**VKORC1 vitamin-K-epoxide reductase (warfarin-sensitive) in Gallus gallus**

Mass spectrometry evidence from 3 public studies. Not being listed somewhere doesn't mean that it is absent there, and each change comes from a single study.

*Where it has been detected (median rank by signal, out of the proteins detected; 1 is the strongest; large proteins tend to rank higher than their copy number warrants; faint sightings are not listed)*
* liver | #900 of 5300 (1 study)
* brain | #3100 of 6300 (1 study)
* DT40 cells | #2800 of 4100 (1 study)